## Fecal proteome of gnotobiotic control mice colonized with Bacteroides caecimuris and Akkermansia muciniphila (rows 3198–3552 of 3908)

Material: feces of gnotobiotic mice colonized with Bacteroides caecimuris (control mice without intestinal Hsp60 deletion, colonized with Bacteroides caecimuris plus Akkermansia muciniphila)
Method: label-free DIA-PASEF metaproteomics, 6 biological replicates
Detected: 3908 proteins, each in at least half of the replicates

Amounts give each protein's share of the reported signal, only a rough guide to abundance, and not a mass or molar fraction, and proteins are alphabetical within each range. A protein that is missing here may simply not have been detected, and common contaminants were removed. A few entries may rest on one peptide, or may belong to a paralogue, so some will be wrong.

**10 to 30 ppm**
Gene name,Accession,Protein name,Organism
A4V03_00050,A0A1C7GUE2,Alpha-N-acetylglucosaminidase,Bacteroides caecimuris
A4V03_00070,A0A1C7GX83,Uncharacterized protein,Bacteroides caecimuris
A4V03_00075,A0A1C7GV49,Glycoside hydrolase,Bacteroides caecimuris
A4V03_00280,A0A1C7GXY3,ATPase,Bacteroides caecimuris
A4V03_00375,A0A1C7GWR3,Cation:proton antiporter,Bacteroides caecimuris
A4V03_01410,A0A1C7GVY1,"2-hydroxyhepta-2,4-diene-1,7-dioate isomerase",Bacteroides caecimuris
A4V03_01580,A0A1C7GXX8,ATP-dependent DNA helicase RecG,Bacteroides caecimuris
A4V03_01645,A0A1C7GXB2,Uncharacterized protein,Bacteroides caecimuris
A4V03_01810,A0A1C7GY41,Cardiolipin synthase,Bacteroides caecimuris
A4V03_01885,A0A1C7GW05,M23 family metallopeptidase,Bacteroides caecimuris
A4V03_01900,A0A1C7GXL4,Lytic transglycosylase,Bacteroides caecimuris
A4V03_02025,A0A1C7GYT0,NADH-quinone oxidoreductase subunit M,Bacteroides caecimuris
A4V03_02985,A0A1C7GXY5,Cell envelope biogenesis protein LolA,Bacteroides caecimuris
A4V03_03055,A0A1C7GWF6,Uncharacterized protein,Bacteroides caecimuris
A4V03_03325,A0A1C7GWJ7,Phage head-tail adapter protein,Bacteroides caecimuris
A4V03_03345,A0A1C7GWV2,Sorbitol dehydrogenase,Bacteroides caecimuris
A4V03_03380,A0A1C7GWK5,DDE transposase,Bacteroides caecimuris
A4V03_04285,A0A1C7GZ88,Glycosyltransferase,Bacteroides caecimuris
A4V03_04305,A0A1C7GX41,DNA-binding protein,Bacteroides caecimuris
A4V03_04430,A0A1C7H4U6,Uncharacterized protein,Bacteroides caecimuris
A4V03_05155,A0A1C7GWU1,TIGR02646 family protein,Bacteroides caecimuris
A4V03_05170,A0A1C7GZT9,ATP-binding protein,Bacteroides caecimuris
A4V03_05235,A0A1C7GXJ2,HEAT repeat domain-containing protein,Bacteroides caecimuris
A4V03_05275,A0A1C7GXQ2,Uncharacterized protein,Bacteroides caecimuris
A4V03_05340,A0A1C7GZS0,site-specific DNA-methyltransferase (adenine-specific),Bacteroides caecimuris
A4V03_05425,A0A1C7GXM1,Uncharacterized protein,Bacteroides caecimuris
A4V03_05490,A0A1C7GXN2,Nucleotidyl transferase AbiEii/AbiGii toxin family protein,Bacteroides caecimuris
A4V03_05620,A0A1C7GXN5,D-mannonate oxidoreductase,Bacteroides caecimuris
A4V03_05690,A0A1C7GZF4,DUF2007 domain-containing protein,Bacteroides caecimuris
A4V03_05790,A0A1C7H4X3,YIP1 family protein,Bacteroides caecimuris
A4V03_05805,A0A1C7H7G1,Lytic transglycosylase F,Bacteroides caecimuris
A4V03_06075,A0A1C7H024,ATPase,Bacteroides caecimuris
A4V03_06355,A0A1C7GY21,Xanthan lyase,Bacteroides caecimuris
A4V03_06735,A0A1C7GY77,Endonuclease,Bacteroides caecimuris
A4V03_06955,A0A1C7H022,AraC family transcriptional regulator,Bacteroides caecimuris
A4V03_06990,A0A1C7H014,Transporter,Bacteroides caecimuris
A4V03_07325,A0A1C7GXU7,Copper-translocating P-type ATPase,Bacteroides caecimuris
A4V03_07390,A0A1C7H4Y1,UPF0301 protein A4V03_07390,Bacteroides caecimuris
A4V03_07850,A0A1C7H1S4,Chromosome partitioning protein ParA,Bacteroides caecimuris
A4V03_07970,A0A1C7GY39,Uncharacterized protein,Bacteroides caecimuris
A4V03_08025,A0A1C7GY45,Iron ABC transporter ATP-binding protein,Bacteroides caecimuris
A4V03_08260,A0A1C7H1A2,DNA-binding response regulator,Bacteroides caecimuris
A4V03_08265,A0A1C7H0L7,histidine kinase,Bacteroides caecimuris
A4V03_08315,A0A1C7GZ53,DNA-binding protein,Bacteroides caecimuris
A4V03_08635,A0A1C7H0S3,Transposase,Bacteroides caecimuris
A4V03_08945,A0A1C7H534,histidine kinase,Bacteroides caecimuris
A4V03_09220,A0A1C7GZN8,GNAT family N-acetyltransferase,Bacteroides caecimuris
A4V03_09310,A0A1C7H184,N-acetylglucosamine-6-phosphate deacetylase,Bacteroides caecimuris
A4V03_09360,A0A1C7GZV4,TolC family protein,Bacteroides caecimuris
A4V03_09705,A0A1C7H203,Hsp70 family protein,Bacteroides caecimuris
A4V03_09835,A0A1C7GZQ9,RseC/MucC family positive regulator of sigma(E),Bacteroides caecimuris
A4V03_09935,A0A1C7GZQ5,Undecaprenyl-phosphate alpha-N-acetylglucosaminyl 1-phosphate transferase,Bacteroides caecimuris
A4V03_09950,A0A1C7H1K2,Glycosyltransferase,Bacteroides caecimuris
A4V03_10125,A0A1C7GZ55,Transcriptional regulator,Bacteroides caecimuris
A4V03_10275,A0A1C7H5B3,TonB-dependent receptor,Bacteroides caecimuris
A4V03_10780,A0A1C7H367,DNA-binding transcriptional regulator OxyR,Bacteroides caecimuris
A4V03_10830,A0A1C7H0A4,Uncharacterized protein,Bacteroides caecimuris
A4V03_11050,A0A1C7H0A2,DUF4348 domain-containing protein,Bacteroides caecimuris
A4V03_11140,A0A1C7GZM4,ATP-grasp domain protein,Bacteroides caecimuris
A4V03_11380,A0A1C7H2P7,Galactose oxidase,Bacteroides caecimuris
A4V03_11405,A0A1C7H0F6,ABC transporter permease,Bacteroides caecimuris
A4V03_11435,A0A1C7H2C3,ABC transporter,Bacteroides caecimuris
A4V03_11445,A0A1C7H0D4,Transglutaminase domain-containing protein,Bacteroides caecimuris
A4V03_11515,A0A1C7H2C8,Sigma-54-dependent Fis family transcriptional regulator,Bacteroides caecimuris
A4V03_11735,A0A1C7H2H7,Hydrolase,Bacteroides caecimuris
A4V03_11850,A0A1C7H0J3,Uncharacterized protein,Bacteroides caecimuris
A4V03_11890,A0A1C7H2K5,XRE family transcriptional regulator,Bacteroides caecimuris
A4V03_12735,A0A1C7H3E0,GDYXXLXY domain-containing protein,Bacteroides caecimuris
A4V03_12790,A0A1C7H3E7,[FeFe] hydrogenase H-cluster maturation GTPase HydF,Bacteroides caecimuris
A4V03_12940,A0A1C7H1C2,ATPase,Bacteroides caecimuris
A4V03_13580,A0A1C7H1H2,acid phosphatase,Bacteroides caecimuris
A4V03_13595,A0A1C7H4L7,histidine kinase,Bacteroides caecimuris
A4V03_13625,A0A1C7H3F6,DNA topoisomerase,Bacteroides caecimuris
A4V03_13800,A0A1C7H1G7,DUF1343 domain-containing protein,Bacteroides caecimuris
A4V03_13805,A0A1C7H1R6,Transporter,Bacteroides caecimuris
A4V03_13915,A0A1C7H1M2,MarR family transcriptional regulator,Bacteroides caecimuris
A4V03_14335,A0A1C7H3R9,UPF0056 membrane protein,Bacteroides caecimuris
A4V03_14365,A0A1C7H3Y8,AI-2E family transporter,Bacteroides caecimuris
A4V03_14730,A0A1C7H195,DUF5117 domain-containing protein,Bacteroides caecimuris
A4V03_14905,A0A1C7H2A4,BT-3987-like N-terminal domain-containing protein,Bacteroides caecimuris
A4V03_14915,A0A1C7H242,SusC/RagA family protein,Bacteroides caecimuris
A4V03_15210,A0A1C7H2F7,RloB domain-containing protein,Bacteroides caecimuris
A4V03_15620,A0A1C7H4C9,Transcriptional repressor,Bacteroides caecimuris
A4V03_15710,A0A1C7H4I1,CPBP family intramembrane metalloprotease,Bacteroides caecimuris
A4V03_16065,A0A1C7H4F6,L-glyceraldehyde 3-phosphate reductase,Bacteroides caecimuris
A4V03_16615,A0A1C7H5B0,TonB-dependent receptor,Bacteroides caecimuris
A4V03_16875,A0A1C7H4W9,DNA-binding protein,Bacteroides caecimuris
A4V03_16930,A0A1C7H655,ATPase,Bacteroides caecimuris
A4V03_17380,A0A1C7H6C2,Uncharacterized protein,Bacteroides caecimuris
A4V03_17390,A0A1C7H3I4,Methyltransferase,Bacteroides caecimuris
A4V03_17490,A0A1C7H580,Glycosyl hydrolase,Bacteroides caecimuris
A4V03_17560,A0A1C7H2L2,Uncharacterized protein,Bacteroides caecimuris
A4V03_17605,A0A1C7H8L4,histidine kinase,Bacteroides caecimuris
A4V03_17650,A0A1C7H3L5,Uncharacterized protein,Bacteroides caecimuris
A4V03_17655,A0A1C7H3G9,LicD family protein,Bacteroides caecimuris
A4V03_17785,A0A1C7H6J9,"1,4-beta-xylanase",Bacteroides caecimuris
A4V03_17865,A0A1C7H5Q9,tRNA-dihydrouridine synthase,Bacteroides caecimuris
A4V03_18215,A0A1C7H3R0,RagB/SusD family nutrient uptake outer membrane protein,Bacteroides caecimuris
A4V03_18225,A0A1C7H6R7,PKD-like family protein,Bacteroides caecimuris
A4V03_18240,A0A1C7H668,Radical SAM protein,Bacteroides caecimuris
A4V03_18245,A0A1C7H5X6,ATP-binding protein,Bacteroides caecimuris
A4V03_18725,A0A1C7H462,Polysaccharide biosynthesis protein,Bacteroides caecimuris
A4V03_18805,A0A1C7H456,Insulinase family protein,Bacteroides caecimuris
A4V03_18920,A0A1C7H482,tRNA-dihydrouridine synthase,Bacteroides caecimuris
A4V03_19065,A0A1C7H699,SusC/RagA family TonB-linked outer membrane protein,Bacteroides caecimuris
A4V03_19235,A0A1C7H448,Lipopolysaccharide cholinephosphotransferase LicD,Bacteroides caecimuris
A4V03_19295,A0A1C7H461,MAC/Perforin domain-containing protein,Bacteroides caecimuris
A4V03_19495,A0A1C7H3J9,Uncharacterized protein,Bacteroides caecimuris
A4V03_19795,A0A1C7H4J4,Macroglobulin domain-containing protein,Bacteroides caecimuris
A4V03_19825,A0A1C7H4T9,"Alpha-1,6-mannanase",Bacteroides caecimuris
A4V03_19920,A0A1C7H3R5,Uncharacterized protein,Bacteroides caecimuris
A4V03_19925,A0A1C7H4K2,Thioredoxin domain-containing protein,Bacteroides caecimuris
A4V03_20035,A0A1C7H4L1,DUF4010 domain-containing protein,Bacteroides caecimuris
Abl1,P00520,Tyrosine-protein kinase ABL1,Mus musculus
Acsf2,Q8VCW8,"Medium-chain acyl-CoA ligase ACSF2, mitochondrial",Mus musculus
Actn4/Actn1,P57780,Alpha-actinin-4,Mus musculus
Adamts16,Q69Z28,A disintegrin and metalloproteinase with thrombospondin motifs 16,Mus musculus
Aldh3b1,Q80VQ0,Aldehyde dehydrogenase family 3 member B1,Mus musculus
Amuc_0005,B2UL63,DUF7088 domain-containing protein,Akkermansia muciniphila
Amuc_0018,B2UL76,Xylose isomerase,Akkermansia muciniphila
Amuc_0037,B2UL95,Amino acid permease-associated region,Akkermansia muciniphila
Amuc_0083,B2ULD9,DUF5103 domain-containing protein,Akkermansia muciniphila
Amuc_0105,B2ULQ6,"RND efflux system, outer membrane lipoprotein, NodT family",Akkermansia muciniphila
Amuc_0188,B2UM83,Esterase/lipase-like protein,Akkermansia muciniphila
Amuc_0193,B2UM88,Cysteine desulfurase,Akkermansia muciniphila
Amuc_0202,B2UM97,Oxaloacetate decarboxylase gamma chain,Akkermansia muciniphila
Amuc_0243,B2UMD7,Small basic protein,Akkermansia muciniphila
Amuc_0430,B2UNF6,CinA-like protein,Akkermansia muciniphila
Amuc_0467,B2UNT5,Nudix hydrolase domain-containing protein,Akkermansia muciniphila
Amuc_0525,B2UNZ3,Cycloartenol synthase-like protein,Akkermansia muciniphila
Amuc_0578,B2UPD8,Band 7 protein,Akkermansia muciniphila
Amuc_0609,B2UPG9,Lipopolysaccharide-assembly,Akkermansia muciniphila
Amuc_0610,B2UPH0,Tetratricopeptide TPR_2 repeat protein,Akkermansia muciniphila
Amuc_0682,B2UPY4,OmpA/MotB domain protein,Akkermansia muciniphila
Amuc_0751,B2UQ52,Uncharacterized protein,Akkermansia muciniphila
Amuc_0793,B2UQ92,Uncharacterized protein,Akkermansia muciniphila
Amuc_0920,B2UQL7,Glycosyl hydrolase family 109 protein 2,Akkermansia muciniphila
Amuc_1056,B2UQZ7,Ancillary SecYEG translocon subunit/Cell division coordinator CpoB TPR domain-containing protein,Akkermansia muciniphila
Amuc_1061,B2UR02,Outer membrane protein-like protein,Akkermansia muciniphila
Amuc_1064,B2UR05,Major facilitator superfamily MFS_1,Akkermansia muciniphila
Amuc_1086,B2UR27,Uncharacterized protein,Akkermansia muciniphila
Amuc_1105,B2UR46,DUF3313 domain-containing protein,Akkermansia muciniphila
Amuc_1192,B2URD2,mannose-1-phosphate guanylyltransferase,Akkermansia muciniphila
Amuc_1272,B2URL2,Uncharacterized protein,Akkermansia muciniphila
Amuc_1482,B2UL31,DUF805 domain-containing protein,Akkermansia muciniphila
Amuc_1484,B2UL33,Thioredoxin domain-containing protein,Akkermansia muciniphila
Amuc_1493,B2UL42,Uncharacterized protein,Akkermansia muciniphila
Amuc_1635,B2UM11,Thioredoxin domain-containing protein,Akkermansia muciniphila
Amuc_1637,B2UM13,Alpha amylase catalytic region,Akkermansia muciniphila
Amuc_1639,B2UM15,AsmA-like C-terminal domain-containing protein,Akkermansia muciniphila
Amuc_1717,B2UMH9,Uncharacterized protein,Akkermansia muciniphila
Amuc_1750,B2UML2,LPS biosynthesis protein-like protein,Akkermansia muciniphila
Amuc_1780,B2UMP2,DUF58 domain-containing protein,Akkermansia muciniphila
Amuc_1818,B2UN25,PUA domain containing protein,Akkermansia muciniphila
Amuc_1821,B2UN28,Putative SAM-dependent methyltransferase,Akkermansia muciniphila
Amuc_1828,B2UN35,Uncharacterized protein,Akkermansia muciniphila
Amuc_2038,B2UP77,PUR-alpha/beta/gamma DNA/RNA-binding,Akkermansia muciniphila
Amuc_2101,B2UPN2,RbsD or FucU transport,Akkermansia muciniphila
Amuc_2107,B2UPN8,PDZ domain-containing protein,Akkermansia muciniphila
Amuc_2163,B2UPU2,Sel1 domain protein repeat-containing protein,Akkermansia muciniphila
Anks4b,Q8K3X6,Ankyrin repeat and SAM domain-containing protein 4B,Mus musculus
Apcs,P12246,Serum amyloid P-component,Mus musculus
Aqp7,O54794,Aquaporin-7,Mus musculus
Arcn1,Q5XJY5,Coatomer subunit delta,Mus musculus
argB,A0A1C7H5P4,Acetylglutamate kinase,Bacteroides caecimuris
argH,B2UQD9,Argininosuccinate lyase,Akkermansia muciniphila
Arhgef10l,A2AWP8,Rho guanine nucleotide exchange factor 10-like protein,Mus musculus
Arl1,P61211,ADP-ribosylation factor-like protein 1,Mus musculus
aroB,B2URF8,3-dehydroquinate synthase,Akkermansia muciniphila
Arrdc1,Q99KN1,Arrestin domain-containing protein 1,Mus musculus
Atic,Q9CWJ9,Bifunctional purine biosynthesis protein ATIC,Mus musculus
atpB,A0A1C7GZF6,ATP synthase subunit a,Bacteroides caecimuris
Bak1,O08734,Bcl-2 homologous antagonist/killer,Mus musculus
bioD,B2UNC5,ATP-dependent dethiobiotin synthetase BioD,Akkermansia muciniphila
Bpnt1,Q9Z0S1,"3'(2'),5'-bisphosphate nucleotidase 1",Mus musculus
Canx,P35564,Calnexin,Mus musculus
Celsr3,Q91ZI0,Cadherin EGF LAG seven-pass G-type receptor 3,Mus musculus
Chic2,Q9D9G3,Cysteine-rich hydrophobic domain-containing protein 2,Mus musculus
clpX,B2UQZ1,ATP-dependent Clp protease ATP-binding subunit ClpX,Akkermansia muciniphila
Cltc,Q68FD5,Clathrin heavy chain 1,Mus musculus
Col1a1,P11087,Collagen alpha-1(I) chain,Mus musculus
Cp,Q61147,Ceruloplasmin,Mus musculus
Cttnbp2nl,Q99LJ0,CTTNBP2 N-terminal-like protein,Mus musculus
cutC,A0A1C7GY64,PF03932 family protein CutC,Bacteroides caecimuris
dacA,A0A1C7GXD8,Diadenylate cyclase,Bacteroides caecimuris
Ddost,O54734,Dolichyl-diphosphooligosaccharide--protein glycosyltransferase 48 kDa subunit,Mus musculus
def,B2UN70,Peptide deformylase,Akkermansia muciniphila
Dhrs7b,Q99J47,Dehydrogenase/reductase SDR family member 7B,Mus musculus
dnaB,A0A1C7H1G9,Replicative DNA helicase,Bacteroides caecimuris
dnaG,A0A1C7H6T0,DNA primase,Bacteroides caecimuris
Fgb,Q8K0E8,Fibrinogen beta chain,Mus musculus
Fn1,P11276,Fibronectin,Mus musculus
folE2,B2ULP4,GTP cyclohydrolase FolE2,Akkermansia muciniphila
fucK,B2UN37,L-fuculokinase,Akkermansia muciniphila
Galnt7,Q80VA0,N-acetylgalactosaminyltransferase 7,Mus musculus
Ganab,Q8BHN3,Neutral alpha-glucosidase AB,Mus musculus
Gk,Q64516,Glycerol kinase,Mus musculus
glsA,B2UL96,Glutaminase,Akkermansia muciniphila
gmhA,B2UNE0,Phosphoheptose isomerase,Akkermansia muciniphila
Gna13,P27601,Guanine nucleotide-binding protein subunit alpha-13,Mus musculus
Gnai2,P08752,Guanine nucleotide-binding protein G(i) subunit alpha-2,Mus musculus
gpsA,B2UQ94,Glycerol-3-phosphate dehydrogenase [NAD(P)+],Akkermansia muciniphila
H1-2/H1-3,P15864,Histone H1.2,Mus musculus
H2-Aa,P14434,"H-2 class II histocompatibility antigen, A-B alpha chain",Mus musculus
hisB,B2UL23,Imidazoleglycerol-phosphate dehydratase,Akkermansia muciniphila
holA,A0A1C7H0S2,DNA polymerase III subunit delta,Bacteroides caecimuris
Hsd11b2,P51661,11-beta-hydroxysteroid dehydrogenase type 2,Mus musculus
Hsd17b12,O70503,Very-long-chain 3-oxoacyl-CoA reductase,Mus musculus
Ighg2b,P01867,Immunoglobulin heavy constant gamma 2B,Mus musculus
Igkv7-33,P01632,Ig kappa chain V-I region S107A,Mus musculus
Iqgap1,Q9JKF1,Ras GTPase-activating-like protein IQGAP1,Mus musculus
Ist1,Q9CX00,IST1 homolog,Mus musculus
Itga6,Q61739,Integrin alpha-6,Mus musculus
Lgals7,O54974,Galectin-7,Mus musculus
Lgals9,O08573,Galectin-9,Mus musculus
lpxA,B2ULY0,Acyl-[acyl-carrier-protein]--UDP-N-acetylglucosamine O-acyltransferase,Akkermansia muciniphila
lpxD,B2UND2,UDP-3-O-acylglucosamine N-acyltransferase,Akkermansia muciniphila
Mat2b,Q99LB6,Methionine adenosyltransferase 2 subunit beta,Mus musculus
Mbd1,Q9Z2E2,Methyl-CpG-binding domain protein 1,Mus musculus
msrB,B2UQK3,Multifunctional fusion protein,Akkermansia muciniphila
mutS,B2UMX9,DNA mismatch repair protein MutS,Akkermansia muciniphila
nadE,B2UPI0,Glutamine-dependent NAD(+) synthetase,Akkermansia muciniphila
nadK,A0A1C7GVU6,NAD kinase,Bacteroides caecimuris
nadK,B2UQM1,NAD kinase,Akkermansia muciniphila
Ndufb5,Q9CQH3,"NADH dehydrogenase [ubiquinone] 1 beta subcomplex subunit 5, mitochondrial",Mus musculus
Ndufb7,Q9CR61,NADH dehydrogenase [ubiquinone] 1 beta subcomplex subunit 7,Mus musculus
Ndufs3,Q9DCT2,"NADH dehydrogenase [ubiquinone] iron-sulfur protein 3, mitochondrial",Mus musculus
Ndufs7,Q9DC70,"NADH dehydrogenase [ubiquinone] iron-sulfur protein 7, mitochondrial",Mus musculus
nhaA,A0A1C7H2Q0,Na(+)/H(+) antiporter NhaA,Bacteroides caecimuris
Nit2,Q9JHW2,Omega-amidase NIT2,Mus musculus
Ocm,P51879,Oncomodulin,Mus musculus
Odf2,A3KGV1,Outer dense fiber protein 2,Mus musculus
P01671,P01671,Ig kappa chain V-III region PC 7175,Mus musculus
P01806,P01806,Ig heavy chain V region 441,Mus musculus
panD,B2UQ48,Aspartate 1-decarboxylase,Akkermansia muciniphila
Pdcd6,P12815,Programmed cell death protein 6,Mus musculus
pfp,B2UM45,Pyrophosphate--fructose 6-phosphate 1-phosphotransferase,Akkermansia muciniphila
Pgm2,Q7TSV4,Phosphopentomutase,Mus musculus
Plscr3,Q9JIZ9,Phospholipid scramblase 3,Mus musculus
plsX,B2UMF9,Phosphate acyltransferase,Akkermansia muciniphila
Pnp,P23492,Purine nucleoside phosphorylase,Mus musculus
priA,A0A1C7H312,Replication restart protein PriA,Bacteroides caecimuris
Prkcsh,O08795,Glucosidase 2 subunit beta,Mus musculus
Psma2,P49722,Proteasome subunit alpha type-2,Mus musculus
pstB,A0A1C7H1P4,Phosphate ABC transporter ATP-binding protein,Bacteroides caecimuris
Ptprj,Q64455,Receptor-type tyrosine-protein phosphatase eta,Mus musculus
pyrE,B2UPP1,Orotate phosphoribosyltransferase,Akkermansia muciniphila
queC,A0A1C7H2G8,7-cyano-7-deazaguanine synthase,Bacteroides caecimuris
radA,A0A1C7H497,DNA repair protein RadA,Bacteroides caecimuris
rbsK,A0A1C7H5G1,Ribokinase,Bacteroides caecimuris
rnr,B2UQL2,Ribonuclease R,Akkermansia muciniphila
rph,B2UNC2,Ribonuclease PH,Akkermansia muciniphila
Rpl11,Q9CXW4,Large ribosomal subunit protein uL5,Mus musculus
Rpl4,Q9D8E6,Large ribosomal subunit protein uL4,Mus musculus
Rpl7a,P12970,Large ribosomal subunit protein eL8,Mus musculus
rpmI,B2ULJ0,Large ribosomal subunit protein bL35,Akkermansia muciniphila
Rpn1,Q91YQ5,Dolichyl-diphosphooligosaccharide--protein glycosyltransferase subunit 1,Mus musculus
Rps8,P62242,Small ribosomal subunit protein eS8,Mus musculus
Sart3,Q9JLI8,"Spliceosome associated factor 3, U4/U6 recycling protein",Mus musculus
Scrib,Q80U72,Protein scribble homolog,Mus musculus
Sdk2,Q6V4S5,Protein sidekick-2,Mus musculus
Serpinb5,P70124,Serpin B5,Mus musculus
Sh3bp1,P55194,SH3 domain-binding protein 1,Mus musculus
Sigirr,Q9JLZ8,Single Ig IL-1-related receptor,Mus musculus
Siglec10,Q80ZE3,Sialic acid-binding Ig-like lectin 10,Mus musculus
Slc25a13,Q9QXX4,"Electrogenic aspartate/glutamate antiporter SLC25A13, mitochondrial",Mus musculus
Slc26a2,Q62273,Sulfate transporter,Mus musculus
Slc5a11,Q8K0E3,Sodium/myo-inositol cotransporter 2,Mus musculus
Snrpd3,P62320,Small nuclear ribonucleoprotein Sm D3,Mus musculus
Spast,Q9QYY8,Spastin,Mus musculus
Suclg1,Q9WUM5,"Succinate--CoA ligase [ADP/GDP-forming] subunit alpha, mitochondrial",Mus musculus
Suclg2,Q9Z2I8,"Succinate--CoA ligase [GDP-forming] subunit beta, mitochondrial",Mus musculus
Taar8b/Taar8a,Q5QD06,Trace amine-associated receptor 8b,Mus musculus
Thada,A8C756,tRNA (32-2'-O)-methyltransferase regulator THADA,Mus musculus
Thbs1,P35441,Thrombospondin-1,Mus musculus
thiG,A0A1C7GZE7,Thiazole synthase,Bacteroides caecimuris
Tm9sf3,Q9ET30,Transmembrane 9 superfamily member 3,Mus musculus
Tmed10,Q9D1D4,Transmembrane emp24 domain-containing protein 10,Mus musculus
Tnk2,O54967,Activated CDC42 kinase 1,Mus musculus
trpB,B2ULG9,Tryptophan synthase beta chain,Akkermansia muciniphila
Ttc38,A3KMP2,Tetratricopeptide repeat protein 38,Mus musculus
Tubb5,P99024,Tubulin beta-5 chain,Mus musculus
Txndc17,Q9CQM5,Thioredoxin domain-containing protein 17,Mus musculus
Ufc1,Q9CR09,Ubiquitin-fold modifier-conjugating enzyme 1,Mus musculus
Ugdh,O70475,UDP-glucose 6-dehydrogenase,Mus musculus
Uqcrb,Q9D855,Cytochrome b-c1 complex subunit 7,Mus musculus
Ush1c,Q9ES64,Harmonin,Mus musculus
Vamp8,O70404,Vesicle-associated membrane protein 8,Mus musculus
Vwf,Q8CIZ8,von Willebrand factor,Mus musculus
xseA,A0A1C7GVN1,Exodeoxyribonuclease 7 large subunit,Bacteroides caecimuris
ybaK,A0A1C7H2V4,Cys-tRNA(Pro)/Cys-tRNA(Cys) deacylase,Bacteroides caecimuris
ychF,B2UNH1,Ribosome-binding ATPase YchF,Akkermansia muciniphila
Ywhag/Ywhaq/Ywhah/…,P61982,14-3-3 protein gamma,Mus musculus
zwf,A0A1C7GXP9,Glucose-6-phosphate 1-dehydrogenase,Bacteroides caecimuris

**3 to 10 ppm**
Symbol,Protein id,Protein,Organism
A4V03_00770,A0A1C7GXJ0,Polyketide cyclase,Bacteroides caecimuris
A4V03_02620,A0A1C7GW83,Uncharacterized protein,Bacteroides caecimuris
A4V03_03945,A0A1C7GZ29,RNA pseudouridine synthase,Bacteroides caecimuris
A4V03_05250,A0A1C7H6R4,"1,3-beta-glucan synthase regulator",Bacteroides caecimuris
A4V03_06350,A0A1C7H069,ABC transporter ATP-binding protein,Bacteroides caecimuris
A4V03_06885,A0A1C7GYA3,beta-N-acetylhexosaminidase,Bacteroides caecimuris
A4V03_07385,A0A1C7H1J9,N-acetyltransferase,Bacteroides caecimuris
A4V03_09385,A0A1C7GZG0,Uncharacterized protein,Bacteroides caecimuris
A4V03_09415,A0A1C7H1T7,DUF1573 domain-containing protein,Bacteroides caecimuris
A4V03_10490,A0A1C7GZD1,Spermidine/putrescine ABC transporter,Bacteroides caecimuris
A4V03_10600,A0A1C7H5C1,Glycoside hydrolase,Bacteroides caecimuris
A4V03_10705,A0A1C7H037,Uncharacterized protein,Bacteroides caecimuris
A4V03_12665,A0A1C7H425,Uncharacterized protein,Bacteroides caecimuris
A4V03_12830,A0A1C7H596,Ferric uptake regulation protein,Bacteroides caecimuris
A4V03_13220,A0A1C7H387,DUF4493 domain-containing protein,Bacteroides caecimuris
A4V03_13360,A0A1C7H4F3,Cardiolipin synthase,Bacteroides caecimuris
A4V03_13370,A0A1C7H1L7,Dihydrofolate reductase,Bacteroides caecimuris
A4V03_14085,A0A1C7H7U3,RDD family protein,Bacteroides caecimuris
A4V03_14340,A0A1C7H4Z1,"Noncanonical pyrimidine nucleotidase, YjjG family",Bacteroides caecimuris
A4V03_15140,A0A1C7H2D9,Uncharacterized protein,Bacteroides caecimuris
A4V03_17420,A0A1C7H3B5,Magnesium chelatase,Bacteroides caecimuris
A4V03_17645,A0A1C7H364,Lipopolysaccharide biosynthesis protein,Bacteroides caecimuris
A4V03_18855,A0A1C7H678,Signal peptidase I,Bacteroides caecimuris
A4V03_18980,A0A1C7H5Z9,SusC/RagA family TonB-linked outer membrane protein,Bacteroides caecimuris
Amuc_0253,B2UME7,Peptidase M23,Akkermansia muciniphila
Amuc_0269,B2UMG3,Threonylcarbamoyl-AMP synthase,Akkermansia muciniphila
Amuc_0275,B2UMR1,Sec translocon accessory complex subunit YajC,Akkermansia muciniphila
Amuc_0433,B2UNF9,Uncharacterized protein,Akkermansia muciniphila
Amuc_0495,B2UNW3,Uncharacterized protein,Akkermansia muciniphila
Amuc_0885,B2UQI3,Dihydrolipoamide acetyltransferase component of pyruvate dehydrogenase complex,Akkermansia muciniphila
Amuc_1480,B2UL29,Peptidase S11 D-alanyl-D-alanine carboxypeptidase 1,Akkermansia muciniphila
Amuc_1669,B2UM43,beta-N-acetylhexosaminidase,Akkermansia muciniphila
Amuc_1806,B2UN13,Carboxymuconolactone decarboxylase,Akkermansia muciniphila
Amuc_1812,B2UN19,Alpha amylase catalytic region,Akkermansia muciniphila
Amuc_2078,B2UPB6,non-specific protein-tyrosine kinase,Akkermansia muciniphila
Amuc_2146,B2UPS6,"6-carboxy-5,6,7,8-tetrahydropterin synthase",Akkermansia muciniphila
Apod,P51910,Apolipoprotein D,Mus musculus
Atp9a,O70228,Probable phospholipid-transporting ATPase IIA,Mus musculus
Casp7,P97864,Caspase-7,Mus musculus
Cobll1,Q3UMF0,Cordon-bleu protein-like 1,Mus musculus
dapF,B2ULA2,Diaminopimelate epimerase,Akkermansia muciniphila
Dpp7,Q9ET22,Dipeptidyl peptidase 2,Mus musculus
Etfa,Q99LC5,"Electron transfer flavoprotein subunit alpha, mitochondrial",Mus musculus
Gss,P51855,Glutathione synthetase,Mus musculus
hisH,B2UL24,Imidazole glycerol phosphate synthase subunit HisH,Akkermansia muciniphila
Hspa1a,Q61696,Heat shock 70 kDa protein 1A,Mus musculus
Lonp1,Q8CGK3,"Lon protease homolog, mitochondrial",Mus musculus
nuoB,A0A1C7GW30,NADH-quinone oxidoreductase subunit B,Bacteroides caecimuris
Ola1,Q9CZ30,Obg-like ATPase 1,Mus musculus
P03987,P03987,Ig gamma-3 chain C region,Mus musculus
Pam,P97467,Peptidyl-glycine alpha-amidating monooxygenase,Mus musculus
panB,B2UME9,3-methyl-2-oxobutanoate hydroxymethyltransferase,Akkermansia muciniphila
Papss2,O88428,Bifunctional 3'-phosphoadenosine 5'-phosphosulfate synthase 2,Mus musculus
Pdxk,Q8K183,Pyridoxal kinase,Mus musculus
Rap2c,Q8BU31,Ras-related protein Rap-2c,Mus musculus
Rhof,Q8BYP3,Rho-related GTP-binding protein RhoF,Mus musculus
Slc1a1,P51906,Excitatory amino acid transporter 3,Mus musculus
Slc3a2,P10852,Amino acid transporter heavy chain SLC3A2,Mus musculus
Thbs4,Q9Z1T2,Thrombospondin-4,Mus musculus
Tmem30a,Q8VEK0,Cell cycle control protein 50A,Mus musculus
trmD,A0A1C7H1B5,tRNA (guanine-N(1)-)-methyltransferase,Bacteroides caecimuris